**VhaSFD (V-type proton ATPase subunit H) in Drosophila melanogaster**

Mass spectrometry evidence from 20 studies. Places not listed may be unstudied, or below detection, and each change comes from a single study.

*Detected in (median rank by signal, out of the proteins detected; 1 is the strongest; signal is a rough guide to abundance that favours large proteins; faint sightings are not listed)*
• midgut: rank 71 of 1400 (3 studies, 27 to 82)
• larva: rank 270 of 5100 (2 studies, 180 to 350)
• head: rank 320 of 4600 (4 studies, 160 to 410)
• prepupa: rank 400 of 6900 (1 study)
• female reproductive tract: rank 210 of 1700 (1 study)
• trachea: rank 160 of 700 (1 study)
• preblastoderm embryo extract: rank 300 of 2500 (1 study)
• whole body: rank 380 of 3100 (3 studies, 370 to 400)
• S2R+ cells: rank 860 of 4200 (1 study)
• testis: rank 1000 of 5700 (1 study)
• flight muscle: rank 700 of 2200 (1 study)
• S2 cells: rank 690 of 1400 (1 study)
• S2 cells (Drosophila melanogaster with Cricket paralysis virus): rank 700 of 1400 (1 study)

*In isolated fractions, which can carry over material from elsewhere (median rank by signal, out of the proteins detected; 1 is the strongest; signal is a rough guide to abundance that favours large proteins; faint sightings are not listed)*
• S2 cells, lipid droplets: rank 390 of 4100 (1 study)
• brain, mitochondria: rank 300 of 2000 (1 study)
• L2-4 cells, cytoplasm: rank 540 of 3300 (1 study)
• L2-4 cells, membranes: rank 620 of 3900 (1 study)
• L2-4 cells, soluble nuclear extract: rank 880 of 3800 (1 study)
• L2-4 cells, chromatin: rank 960 of 3400 (1 study)